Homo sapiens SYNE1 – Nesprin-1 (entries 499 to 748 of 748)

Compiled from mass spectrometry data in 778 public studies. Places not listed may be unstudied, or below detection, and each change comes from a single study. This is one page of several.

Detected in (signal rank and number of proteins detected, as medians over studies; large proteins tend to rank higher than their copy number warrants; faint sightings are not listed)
- brain endothelial cells | #5200 of 8500 (1 study)
- SK-MEL-2 cells | #5100 of 8000 (1 study)
- jejunal enteroids | #4700 of 6700 (1 study)
- SNU-C5 cells (Homo sapiens with Escherichia coli) | #5500 of 9100 (1 study)
- glioma stem cells | #5400 of 8500 (2 studies, 4300 to 6600)
- BLM cells | #5200 of 7700 (1 study)
- T-ALL cells | #5200 of 7500 (1 study)
- endothelial colony forming cells | #5500 of 8300 (1 study)
- LS180 cells | #6400 of 11000 (1 study)
- LP-1 cells | #5600 of 8100 (1 study)
- iPSC-derived dopaminergic neurons | #6000 of 8800 (1 study)

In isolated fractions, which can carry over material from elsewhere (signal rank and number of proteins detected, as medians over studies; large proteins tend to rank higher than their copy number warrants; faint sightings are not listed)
- fibroblasts, nucleus | #58 of 6600 (1 study)
- fibroblasts, nucleus (Homo sapiens with Murine respirovirus) | #60 of 6600 (1 study)
- cerebral cortex, synaptoneurosomes | #54 of 5400 (1 study)
- HEK293 cells, nucleoplasm | #100 of 4000 (1 study)
- RPE1 cells, chromatin | #150 of 4600 (1 study)
- MIA PaCa-2 cells, soluble fraction | #120 of 2000 (1 study)
- brain, sarkosyl-insoluble fraction | #130 of 2500 (1 study)
- fibroblasts, organelles | #270 of 6700 (1 study)
- angular gyrus, sarkosyl-insoluble fraction | #290 of 7500 (1 study)
- naive pluripotent stem cells, chromatin | #330 of 5600 (1 study)
- fibroblasts, organelles (Homo sapiens with Murine respirovirus) | #400 of 6700 (1 study)
- spinal cord, synaptoneurosomes | #470 of 5500 (1 study)
- cerebral cortex, insoluble fraction | #230 of 1200 (1 study)
- aorta, heparin cation exchange peak | #310 of 1900 (1 study)
- fibroblasts, cytosol | #570 of 6100 (1 study)
- fibroblasts, cytosol (Homo sapiens with Murine respirovirus) | #580 of 5900 (1 study)
- Caco-2 cells, culture medium | #370 of 2000 (1 study)
- MRC-5 cells, membranes | #240 of 870 (1 study)
- SU-DHL-5 cells, chromatin | #480 of 3400 (1 study)
- engineered vascular tissue, ECM-enriched extract (guanidine) | #790 of 7800 (1 study)
- foreskin fibroblasts, nucleus | #610 of 4500 (1 study)
- AC16 cells, extracellular vesicles | #420 of 2000 (1 study)
- dermal fibroblasts, extracellular matrix | #380 of 1400 (1 study)
- brain microvascular endothelial cells, extracellular vesicles | #560 of 2900 (1 study)
- SiHa cells, cytoplasm | #520 of 2200 (1 study)
- T47D cells, mitochondria | #520 of 2100 (1 study)
- virions (Zaire ebolavirus with Homo sapiens) | #680 of 3300 (1 study)
- KBM-7 cells, chromatin | #680 of 3200 (1 study)
- MIA PaCa-2 cells, culture medium | #670 of 2600 (1 study)
- cerebral cortex, microvessels | #1000 of 6100 (1 study)
- MCF-12F cells, mitochondria | #610 of 2100 (1 study)
- brain white matter, myelin | #910 of 4600 (1 study)
- hippocampus, RIPA buffer extract | #890 of 4200 (1 study)
- engineered vascular tissue, soluble extract | #1300 of 8100 (1 study)
- MIA PaCa-2 cells, membranes | #670 of 2300 (1 study)
- HEK293 cells, chromatin | #1000 of 4500 (1 study)
- hippocampus, lysis buffer extract | #1000 of 4300 (1 study)
- neuroblastoma xenograft, plasma membrane | #1100 of 4500 (1 study)
- Jurkat cells, extracellular vesicles | #970 of 3600 (1 study)
- angular gyrus, Sarkosyl-soluble fraction | #1000 of 4000 (1 study)
- glioblastoma cells, mitochondria-associated membranes | #1400 of 7500 (1 study)
- retina, lysis buffer extract | #1200 of 4400 (1 study)
- iPSC-derived cardiac fibroblast matrix, decellularized extracellular matrix | #1400 of 5700 (1 study)

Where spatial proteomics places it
- nucleus | NCI-H1568 cells, NCI-H1975 cells, NCI-H2009 cells
- chromatin | A549 cells

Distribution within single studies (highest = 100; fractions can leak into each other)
- central nervous system cancer cell lines 100, thyroid cancer cells 83, bone cancer cell lines 35, pleura cancer cell lines 19, down to haematopoietic and lymphoid cancer cell lines 4
- biliary tract cancer cell lines 100, central nervous system cancer cell lines 72, thyroid cancer cells 71, kidney cancer cell lines 61, down to endometrium cancer cell lines 18
- neural progenitor cells 100, induced pluripotent stem cells 77, cortical neurons 22
- foreskin fibroblasts 100, embryoid bodies 14, induced pluripotent stem cells 11
- foreskin fibroblasts 100, embryoid bodies 37, embryonic stem cells 29
- foreskin fibroblasts 100, embryoid bodies 31, embryonic stem cells 26
- MM1 cells 100, UT-7 cells 94, EOL-1 cells 85, MOLM-13 cells 80, down to Mono-Mac-6 cells 37
- TT cells 100, COR-L24 cells 70, KYSE-270 cells 15, SU.86.86 cells 8
- HUVEC 100, iPSC-derived endothelial cells 53, induced pluripotent stem cells 19
- fractions of trophectoderm stem cells: nanovesicles 100, whole 73
- stromal vascular fraction 100, white adipose tissue 55, adipocytes 30
- RPE1 cells 100, U2OS cells 42, HEK293T cells 25, HCT116 cells 16
- HLF cells 100, HLE cells 35, HuH-6 cells 29, PLC/PRF/5 cells 28, down to SNU-387 cells 1
- LPS141 cells 100, SK-MEL-2 cells 55, BLM cells 43, NCI-H2030 cells 37
- SW1990 cells 100, Panc 10.05 cells 99, AsPC-1 cells 92, MIA PaCa-2 cells 76, down to HPAC cells 27
- HLF cells 100, HLE cells 36, Huh-6 cells 30, PLC/PRF/5 cells 28, down to SNU-387 cells 1
- fractions of blood plasma: whole 100
- gastric tumor stroma 100, gastric tumor tissue immune cells 9
- fractions of neural stem cells: nucleus 100, whole 24, cytosol 23
- fractions of HEK293T cells: REEP5-positive ER membrane vesicles 100, microsomes 28, whole 16

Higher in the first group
- differentiated polarized monolayers of human ARPE-19 cells | LPS (24 h) vs untreated | 1.4× (n=3)
- human ASC/TERT1 adipose-derived mesenchymal stem cells carrying an empty vector | osteogenic induction for 14 days vs growth medium (day 0), mock control cells | 2.6× (n=3)
- human ASC/TERT1 adipose-derived mesenchymal stem cells carrying a control shRNA vector | osteogenic induction for 14 days vs growth medium (day 0), control shRNA cells | 2.3× (n=3)
- primary normal human bronchial epithelial cells (NHBE) grown in culture | DZNep vs vehicle, SARS-CoV-2 infected | 1.7× (n=6)
- human CHLA-10 Ewing sarcoma cells with doxycycline-inducible EWSR1-FLI1 shRNA | doxycycline-induced EWSR1-FLI1 knockdown vs untreated | 5.8× (n=3)
- 10-week cortical organoids differentiated from human induced pluripotent stem cells vs human induced pluripotent stem cells (UCLiOO017-A-1 line) | cortical organoids (IDMA medium) vs undifferentiated iPSCs | quantified only in IDMA organoid (n=3)
- 10-week cortical organoids differentiated from human induced pluripotent stem cells vs human induced pluripotent stem cells (UCLiOO017-A-1 line) | cortical organoids (BrainPhys medium) vs undifferentiated iPSCs | quantified only in BrainPhys organoid (n=3)
- human neural stem cells differentiated in culture for 14 days vs human neural stem cells in culture | 14 days of differentiation (PBS) vs undifferentiated | 1.6× (n=3)
- human neocortex-derived neuroepithelial stem cell cultures | 30 days of differentiation vs undifferentiated stem cells | 4.6× (n=3)
- human neocortex-derived neuroepithelial stem cell cultures | 60 days of differentiation vs undifferentiated stem cells | 7.2× (n=3)
- human neocortex-derived neuroepithelial stem cell cultures | 90 days of differentiation vs undifferentiated stem cells | 6× (n=3)
- human neocortex-derived neuroepithelial stem cell cultures | 120 days of differentiation vs undifferentiated stem cells | 2× (n=2)
- FACS-sorted erythroid cells from in vitro differentiation of human CD34+ hematopoietic stem and progenitor cells | late basophilic stage vs proerythroblast/early basophilic stage | 1.9× (n=4)
- FACS-sorted erythroid cells from in vitro differentiation of human CD34+ hematopoietic stem and progenitor cells | polychromatophilic stage vs late basophilic stage | 2.3× (n=4)
- FACS-sorted erythroid cells from in vitro differentiation of human CD34+ hematopoietic stem and progenitor cells | orthochromatic stage vs polychromatophilic stage | 3.3× (n=4)
- human HEK293 cells | ATP5F1B knockout vs wild type | 1.5× (n=3)
- human HEK293T cells | chronic heat stress 39 °C for 1 day vs 37 °C, wild type | 1.5× (n=3)
- human HEK293T cells | chronic heat stress 39 °C for 4 days vs 37 °C, Hsp90β knockout | 1.7× (n=3)
- human HMC3 microglial cells | Torin2 (24 h) vs DMSO | 1.6× (n=3)
- human HT-1080 cells | PSTK knockout vs wild type | 1.6× (n=5)
- human HT-1080 cells | PSTK knockout vs wild type, both treated with BSO | 1.7× (n=5)
- human hTERT RPE-1 retinal pigment epithelial cells | ionizing radiation-induced senescence vs proliferating cells | 1.6× (n=4)
- induced hepatocytes differentiated from human iPSCs in culture vs human induced pluripotent stem cells | induced hepatocytes vs iPSCs, both control | quantified only in iHep control (n=5)
- human hiPSC-derived Ngn2-induced neurons vs human hiPSCs | Ngn2-induced neurons (18 days) vs hiPSCs | 5.4× (n=2)
- H9 human embryonic stem cells differentiating into induced neurons by NGN2 induction | day 1 vs day 0 of neuronal differentiation | 1.7× (n=2)
- H9 human embryonic stem cells differentiating into induced neurons by NGN2 induction | day 2 vs day 0 of neuronal differentiation | 2.5× (n=2)
- H9 human embryonic stem cells differentiating into induced neurons by NGN2 induction | day 4 vs day 0 of neuronal differentiation | 5.4× (n=2)
- H9 human embryonic stem cells differentiating into induced neurons by NGN2 induction | day 6 vs day 0 of neuronal differentiation | 6.1× (n=2); this study has 3 more such comparisons
- human iPSC-derived NGN2-induced glial-free excitatory neurons (igNeurons) differentiated from iPSCs | 9 days of differentiation vs undifferentiated iPSCs | quantified only in Day 9 (n=3)
- human iPSC-derived NGN2-induced glial-free excitatory neurons (igNeurons) differentiated from iPSCs | day 15 vs day 9 of differentiation | 2.3× (n=3)
- human iPSC-derived NGN2-induced glial-free excitatory neurons (igNeurons) differentiated from iPSCs | day 40 neurons vs undifferentiated iPSCs | quantified only in Day 40 (n=3)
- human iPSC-derived cells carrying doxycycline-inducible NGN2, cultured feeder-free | day 14 of neuronal induction vs undifferentiated iPSCs | 2.1× (n=3)
- small extracellular vesicles from the supernatant of human iPSC-derived astrocytes | JC polyomavirus infection (day 28) vs mock infection | 2.5× (n=4)
- decellularized extracellular matrix deposited by iPSC-derived cardiac fibroblasts | pro-fibrotic conditions (no bFGF, higher seeding density) vs control (bFGF) | 3.4× (n=3)
- human iPSC-derived cardiomyocytes | day 60 vs day 5 of maturation, wild type | 8.7× (n=3)
- human iPSC-derived cardiomyocytes | day 60 vs day 5 of maturation, cTnC D65A mutant | 6.8× (n=3)
- human iPSC-derived endothelial cells vs human induced pluripotent stem cells | iPSC-derived endothelial cells (day 21) vs undifferentiated iPSCs | 2.5× (n=3)
- human induced pluripotent stem cells differentiated into keratinocytes in culture | passage 0 vs day 17 of differentiation | 2.3× (n=5)
- human Ff-I01 iPSCs differentiated into hepatocyte-like cells in 2D culture | day 4 of differentiation vs day 0 iPSCs | 2.2× (n=2)
- human JeKo-1 mantle cell lymphoma cells with CRISPR activation | CTL019 CAR-T cells (3 days) vs no CAR-T cells, non-targeting control | 1.8× (n=3)
- immortalized human KM155C25 skeletal muscle satellite cells | differentiation day 2 (48 h) vs proliferating myoblasts (day -1) | 1.3× (n=3)
- immortalized human KM155C25 skeletal muscle satellite cells | differentiation day 3 (72 h) vs proliferating myoblasts (day -1) | 1.6× (n=3)
- immortalized human KM155C25 skeletal muscle satellite cells | differentiation day 4 (96 h) vs proliferating myoblasts (day -1) | 1.8× (n=3)
- human LX2 hepatic stellate cells | TGFb vs serum-free medium alone | 1.8× (n=3)
- human LX-2 hepatic stellate cell line lysates | TGF-β1 vs untreated | 2× (n=6)
- human MCF10A cells | TGF-β1 (10 days) vs untreated | 1.5× (n=2)
- human MCF-7 breast cancer cells FACS-sorted from 3D spheroids | co-culture with neural progenitor cells vs spheroids alone | 1.4× (n=4)
- human MIA PaCa-2 pancreatic cancer cells | JPH203 plus MK-2206 vs JPH203 alone | 2.8× (n=3)
- primary human myotubes differentiated in culture from skeletal muscle myoblasts in serum-free medium | day 10 vs day 1 of differentiation, without IGF1 | 1.8× (n=4)
- primary human myotubes differentiated in culture from skeletal muscle myoblasts in serum-free medium | day 10 vs day 1 of differentiation, with IGF1 | 2× (n=4)
- human OMM2.5 uveal melanoma cells expressing Cas9 with a doxycycline-inducible CDS2 sgRNA | doxycycline-induced CDS2 knockout vs DMSO vehicle | 1.4× (n=3)
- human PaTu-8902 pancreatic cancer cells | 5 uM brequinar (7 days) vs DMSO | 2× (n=3)
- human PC3 cells | compound T (48 h) vs DMSO | 1.6× (n=3)
- human RC-K8 lymphoma cell clones | ZNF217 knockout vs wild type | 1.6× (n=4)
- human ReNcell neural stem cells differentiated into neurons | day 3 vs day 0 of neuronal induction, 2D culture | 1.9× (n=2)
- human ReNcell neural stem cells differentiated into neurons | day 8 vs day 0 of neuronal induction, 2D culture | 2× (n=2)
- human ReNcell neural stem cells differentiated into neurons | day 18 vs day 0 of neuronal induction, 2D culture | 2× (n=2)
- human ReNcell neural stem cells differentiated into neurons | day 3 vs day 0 of neuronal induction, 3D culture | 1.3× (n=2)
- human ReNcell neural stem cells differentiated into neurons | day 8 vs day 0 of neuronal induction, 3D culture | 1.4× (n=2)
- in vitro differentiated human SGBS adipocytes | 10 µM TBBPA vs DMSO (4 days) | 2.1× (n=4)
- in vitro differentiated human SGBS adipocytes | 10 µM TCBPA vs DMSO (4 days) | 2× (n=4)
- in vitro differentiated human SGBS adipocytes | 10 µM TBBPA vs DMSO (8 days) | 4.3× (n=4)
- in vitro differentiated human SGBS adipocytes | 10 µM TCBPA vs DMSO (8 days) | 3.4× (n=4)
- full-thickness skin biopsies from leg wounds of healthy older adults | 2 days after wounding vs 1 day after wounding | 1.6× (n=14)
- human SKOV3-IP1 ovarian cancer cells | 500 nM decitabine vs untreated | 1.8× (n=3)
- sonicate fluid from arthroplasty components removed at revision surgery from people | periprosthetic joint infection vs non-infectious arthroplasty failure | 1.9× (n=24)
- human SU-DHL-6 diffuse large B cell lymphoma cells | DOT1L inhibitor plus EZH2 inhibitor vs DMSO | 1.8× (n=4)
- human naive pluripotent stem cells differentiated in 2D culture toward trophectoderm | 2% DMSO vs N2B27 medium without DMSO | 1.6×

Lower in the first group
- primary B cells isolated from human peripheral blood and cultured | EBV infection (2 days) vs uninfected | 1.9× (n=3)
- primary B cells isolated from human peripheral blood and cultured | EBV infection (4 days) vs uninfected | 2.2× (n=3)
- primary B cells isolated from human peripheral blood and cultured | EBV infection (7 days) vs uninfected | 1.8× (n=3)
- primary B cells isolated from human peripheral blood and cultured | EBV infection (14 days) vs uninfected | 1.5× (n=3)
- primary B cells isolated from human peripheral blood and cultured | EBV infection (28 days) vs uninfected | 1.6× (n=3)
- human bone marrow-derived mesenchymal stromal cells expanded in culture | adipogenic differentiation (14 days) vs undifferentiated | 1.9× (n=5)
- brain tissue from human donors | c9+FTLD-TDP vs healthy control | 1.6× (n=10)
- surgically resected breast tissue from patients with triple-negative breast cancer | triple-negative breast tumor vs matched adjacent non-tumor tissue | 1.5× (n=9)
- brain microvessels isolated from post-mortem human cortex | development group (neonates and infants) vs children and adults | 2.4× (n=10)
- human cerebral organoids derived from stem cells | day 70 vs day 0 of differentiation | 1.5× (n=4)
- human cerebral organoids derived from stem cells | day 120 vs day 0 of differentiation | 1.4× (n=4)
- extracellular vesicles isolated from the interstitium of human colon tissue | colon tumour vs non-tumour mucosa | 2.1× (n=10)
- cortical neurons differentiated from human induced pluripotent stem cells vs neural progenitor cells differentiated from human induced pluripotent stem cells | neurons vs neural progenitor cells | 4.2× (n=6)
- adipocytes differentiated in culture from stromal vascular fraction cells of human subcutaneous adipose tissue | rosiglitazone vs solvent control | 2.3× (n=7)
- laser-microdissected epithelial cells from human fallopian tube lesions and high-grade serous carcinoma | STIL vs FOXJ1-negative epithelium | 1.8× (n=8)
- laser-microdissected epithelial cells from human fallopian tube lesions and high-grade serous carcinoma | p53 signature vs FOXJ1-negative epithelium | 2.3× (n=5)
- laser-microdissected epithelial cells from human fallopian tube lesions and high-grade serous carcinoma | invasive carcinoma vs FOXJ1-negative epithelium | 1.8× (n=6)
- human HCC827 lung adenocarcinoma cells | gefitinib-resistant HCC827/GR vs parental HCC827 | 1.9× (n=3)
- human HEK293T cells | MG132 vs DMSO in cysteine-free medium | 1.7× (n=4)
- human HFFF-TERT telomerase-immortalised foreskin fibroblasts | MVA infection (18 h) vs mock-infected | 1.3× (n=2)
- infrarenal abdominal aorta tissue from human adults | aneurysm tissue without thrombus vs control aorta | 5.1× (n=5)
- human KOLF2.1J iPSCs differentiated into neurons in culture | day 7 of neuronal differentiation vs undifferentiated iPSCs | 6.7× (n=5)
- human KM-12 colorectal cancer cells | 100 nM CG-428 (2 h) vs DMSO | 3.3× (n=3)
- human KM-12 colorectal cancer cells | 100 nM CG-428 (6 h) vs DMSO | 5.5× (n=3)
- human KM-12 colorectal cancer cells | 100 nM JWJ-378 (6 h) vs DMSO | 4.2× (n=3)
- lung tissue of non-small cell lung cancer patients | lung tumor vs normal tumor-adjacent tissue | 1.8× (n=25)
- early-stage non-small cell lung cancer tumours | large cell neuroendocrine carcinoma vs adenocarcinoma | 1.5× (n=10)
- human MCF7 breast cancer cells | long-term estrogen-deprived (LTED) vs parental, both serum-starved and unstimulated | 2.2× (n=3)
- human MCF7 breast cancer cells | tamoxifen-resistant (TAMR) vs parental, both serum-starved and unstimulated | 1.8× (n=3)
- human MCF7 breast cancer cells | long-term estrogen deprivation vs parental regular medium | 7.4× (n=3)
- human MDA-MB-231 triple-negative breast cancer cells | radioresistant vs parental (radiosensitive) | 5.4× (n=3)
- WHO grade I meningioma tumour tissue from patients | formalin-fixed paraffin-embedded vs fresh frozen preservation | 1.7× (n=8)
- human OVCAR-8 ovarian cancer cells | ATG9A knockout vs sgGAL4 control | 2.2× (n=3)
- human RPE1 cells arrested in G1 with palbociclib | enlarged cells vs contact-inhibited cells, both in palbociclib for 6 days | 1.6× (n=3)
- human SH-SY5Y neuroblastoma cells | differentiation for 10 days vs undifferentiated, wild type | 2.2× (n=3)
- human THP-1 cells | Semliki Forest virus infection vs mock | 6.2× (n=4)
- human UM-Chor1 chordoma cells expressing Cas9 | TBXT-inhibiting DARPin D4 vs control DARPin E3_5, both with non-targeting sgRNA | 1.7× (n=3)

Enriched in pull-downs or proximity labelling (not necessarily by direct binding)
- human cerebrospinal fluid peptides in the flow-through of mixed-mode anion exchange glycopeptide enrichment | nanoparticle set A enrichment vs no nanoparticles | quantified only in Nanoparticle A (n=2)
- human cerebrospinal fluid peptides in the flow-through of mixed-mode anion exchange glycopeptide enrichment | nanoparticle set B enrichment vs no nanoparticles | quantified only in Nanoparticle B (n=2)
- streptavidin pull-downs of BN2-labeled proteins from human cells with doxycycline-inducible APEX2-ILK | APEX2-ILK induced vs not induced | 2.4× (n=3)
- acyl-biotin exchange streptavidin pull-downs from human HEK293 cells | hydroxylamine-treated (S-palmitoylated protein enrichment) vs no hydroxylamine control | quantified only in hydroxylamine (n=4)
- human 293T cells | organic solvent extraction followed by Ti4+-IMAC capture vs total cell lysate | 24× (n=3)
- human 293T cells | organic solvent extraction of cross-linked nucleic acid-protein complexes vs total cell lysate | 4.5× (n=3)
- anti-HA pull-downs from human HEK293T cells | HA-NS1 (F103/M106, G184) pull-down vs untransfected control | 3.2× (n=4)
- anti-FLAG pull-downs from nuclear extract of human induced pluripotent stem cells | MBD3-3xFLAG pull-down vs untagged control pull-down | quantified only in MBD3-FLAG (n=3)
- streptavidin pull-downs of biotinylated proteins from human MRC-5/hTERT lung fibroblasts expressing TurboID fusions | STAT1-TurboID vs TurboID-GFP, no IFN-α2 | quantified only in STAT1 0 min (n=3)
- streptavidin pull-downs of biotinylated proteins from human MRC-5/hTERT lung fibroblasts expressing TurboID fusions | STAT1-TurboID vs TurboID-GFP, both with IFN-α2 for 20 min | quantified only in STAT1 20 min (n=3)
- anti-Cav-1 pull-downs from human XG-21 myeloma cells vs anti-IgG isotype control pull-downs from human XG-21 myeloma cells | Cav-1 pull-down vs IgG isotype control pull-down | quantified only in Cav-1 IP (n=5)

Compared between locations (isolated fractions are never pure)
- Homo sapiens | primary adipocytes vs stromal vascular fraction | 3.2× lower (n=7)
- Homo sapiens | cancer-associated fibroblasts vs cancer cell lines | 7.1× higher (n=3)
- Homo sapiens CD4+ T cells | membrane/organelle fraction vs cytosol, resting cells | 3.2× higher (n=3)
- Homo sapiens cultured cells | nucleus vs cytoplasm in mock-infected cells | 20× higher (n=4)
- laser-microdissected epithelial cells from human fallopian tube lesions and high-grade serous carcinoma | FOXJ1-positive vs FOXJ1-negative epithelium | 2.1× higher (n=25)
- Homo sapiens | fibroblasts vs embryonic stem cells | 5× higher (n=3)
- Homo sapiens | fibroblasts vs iPSCs | 6.9× higher (n=3)
- Homo sapiens | foreskin fibroblasts vs H9 embryonic stem cells | 3.3× higher (n=3)
- Homo sapiens | foreskin fibroblasts vs HS980 embryonic stem cells | 3.7× higher (n=3)
- Homo sapiens foreskin fibroblasts | nuclear vs cytoplasmic fraction, mock-infected | 9.4× higher (n=3)
- Homo sapiens | immortalized HCMEC/D3 cells vs primary HBMVEC | 2.7× lower (n=3)
- Homo sapiens HEK293F cells | nuclear fraction vs cytoplasmic fraction | quantified only in nucleus input (n=4)
- human HEK293T cells expressing cleavable epitope-tagged REEP5 | microsomes vs cell lysate | 1.7× higher (n=3)
- Homo sapiens | hepatic stellate cells vs hepatocytes | 7.7× higher (n=3)
- Homo sapiens | HUVECs vs iPSCs | 3.7× higher (n=3)
- Homo sapiens iPSC-derived cortical neurons | neurites vs somata, wild-type ZNF804A | 2.9× lower (n=5)
- extracellular vesicles from conditioned medium of human Jurkat cells | 100,000 g pellet vs 10,000 g pellet | 7.1× higher (n=3)
- Homo sapiens | low-density vs normal-density neutrophils, both from G-CSF-treated donors | 3.8× lower (n=6)
- Homo sapiens | low-density vs normal-density neutrophils, both after surgery | 2.2× lower (n=4)
- human neural stem cells | nucleus vs whole cell input | 3.8× higher (n=4)
- human neural stem cells | nucleus vs cytosol | 4.1× higher (n=4)
- Homo sapiens | SCC-25 cells vs HSC-6 cells | 1.5× lower (n=3)
- human SW620 colorectal cancer cells | small membrane-bound remnants vs cell lysate | quantified only in SW620 lysate (n=3)
- Homo sapiens | visceral vs subcutaneous adipose tissue | 1.6× lower (n=32)
- Homo sapiens | whole adipose tissue vs stromal vascular fraction | 1.6× lower (n=7)

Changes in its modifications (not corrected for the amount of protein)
- S5943 phosphorylation (Q8NF91): human RPE1 epithelial cells | DYRK1B-SFB overexpression (doxycycline, 36 h) vs DYRK1B control line | 1.6× higher (n=2)
- S6229 phosphorylation (Q8NF91): human RPE1 epithelial cells | DYRK1B-SFB overexpression (doxycycline, 36 h) vs DYRK1B control line | 2× higher (n=2)
- S6230 phosphorylation (Q8NF91): human BL-2 Burkitt lymphoma cells | 30 min anti-IgM stimulation vs unstimulated, both with DMSO solvent | 2.4× lower (n=2)
- S6230 phosphorylation (Q8NF91): human retinal pigment epithelial cells | USP7 inhibitor (2 h) vs untreated | 1.5× higher (n=3)
- S6230 phosphorylation (Q8NF91): human retinal pigment epithelial cells | USP7 inhibitor (4 h) vs untreated | 1.7× higher (n=2)
- S6230 phosphorylation (Q8NF91): human retinal pigment epithelial cells | okadaic acid vs untreated | 2.1× higher (n=3)
- S6230 phosphorylation (Q8NF91): human RPE1 epithelial cells | DYRK1B-SFB overexpression (doxycycline, 36 h) vs DYRK1B control line | 2.1× higher (n=2)
- S6334 phosphorylation (Q8NF91): human hepatocellular carcinoma cells, phosphopeptide-enriched | glucagon vs vehicle | 11× higher (n=4)
- S6376 phosphorylation (Q8NF91): human hepatocellular carcinoma cells, phosphopeptide-enriched | glucagon vs vehicle | quantified only in glucagon (n=4)
- S8223 phosphorylation (Q8NF91): human ACHN kidney cancer cells with RICTOR shRNA vs human ACHN kidney cancer cells with scrambled shRNA | RICTOR shRNA vs scrambled shRNA, both not irradiated | 2.2× lower (n=4)
- S8223 phosphorylation (Q8NF91): human Jurkat T cells | activation for 18 h vs unstimulated | 1.6× higher (n=3)
- S8223 phosphorylation (Q8NF91): differentiated human SGBS adipocytes at day 12 | 2 µM rosiglitazone vs solvent control | 7.6× lower (n=4)
- S8223 phosphorylation (Q8NF91): differentiated human SGBS adipocytes at day 12 vs human SGBS preadipocytes | differentiated adipocytes (solvent) vs preadipocytes | 3.2× higher (n=4)
- S8250 phosphorylation (Q8NF91): human BT-474 cells | 10% serum (10 min) vs untreated | 1.7× higher (n=4)
- S8250 phosphorylation (Q8NF91): human cardiac myocytes (HCM) in culture | 10% serum (10 min) vs untreated | 17× higher (n=4)
- S8277 phosphorylation (Q8NF91): human RPE-1 retinal pigment epithelial cells | DYRK1A(WT)-SFB overexpression vs parental | 2.6× higher (n=4)
- S8277 phosphorylation (Q8NF91): human RPE-1 retinal pigment epithelial cells | kinase-dead DYRK1A(K188R)-SFB vs wild-type DYRK1A-SFB overexpression | 1.8× lower (n=4)
- S8280 phosphorylation (Q8NF91): human RPE-1 retinal pigment epithelial cells | DYRK1A(WT)-SFB overexpression vs parental | 3× higher (n=4)
- S8305 phosphorylation (Q8NF91): human MCF7 breast cancer cells | long-term estrogen-deprived (LTED) vs parental, both serum-starved and unstimulated | 4× lower (n=3)
- S8305 phosphorylation (Q8NF91): human RPE1 epithelial cells | DYRK1B-SFB overexpression (doxycycline, 36 h) vs DYRK1B control line | 1.5× higher (n=2)
- S8305 phosphorylation (Q8NF91): human RPE-1 retinal pigment epithelial cells | DYRK1A(WT)-SFB overexpression vs parental | 2.6× higher (n=4)
- S8305 phosphorylation (Q8NF91): human RPE-1 retinal pigment epithelial cells | kinase-dead DYRK1A(K188R)-SFB vs wild-type DYRK1A-SFB overexpression | 2.4× lower (n=4)
- S8305 phosphorylation (Q8NF91): differentiated human SGBS adipocytes at day 12 | 2 µM rosiglitazone vs solvent control | 4.9× lower (n=4)
- S8305 phosphorylation (Q8NF91): differentiated human SGBS adipocytes at day 12 vs human SGBS preadipocytes | differentiated adipocytes (solvent) vs preadipocytes | 7.4× higher (n=4)
- S8305 phosphorylation (Q8NF91): human pluripotent stem cells differentiating into cerebral organoids | 8 days vs 0 min of differentiation | 2.2× higher (n=4)
- S8704 phosphorylation (Q8NF91): human primary CD8+ T cells | prostaglandin E2 vs untreated | 5.1× higher (n=5)
- S8704 phosphorylation (Q8NF91): human ML-1 cells | 10% serum (10 min) vs untreated | 5× higher (n=4)
- S8727 phosphorylation (Q8NF91): human retinal pigment epithelial cells | USP7 inhibitor (2 h) vs untreated | 1.6× lower (n=3)
- S8727 phosphorylation (Q8NF91): human retinal pigment epithelial cells | USP7 inhibitor (4 h) vs untreated | 1.7× lower (n=2)
- S8727 phosphorylation (Q8NF91): human retinal pigment epithelial cells | okadaic acid vs untreated | 1.6× lower (n=3)
- T8360 phosphorylation (Q8NF91): human 59M ovarian cancer cells | CT45 siRNA vs control siRNA, untreated | 2.3× lower (n=4)
- T8360 phosphorylation (Q8NF91): human DLD-1 cells | 10% serum (10 min) vs untreated | 3.9× higher (n=4)
- T8360 phosphorylation (Q8NF91): human RPE1 epithelial cells | DYRK1B-SFB overexpression (doxycycline, 36 h) vs DYRK1B control line | 1.6× higher (n=2)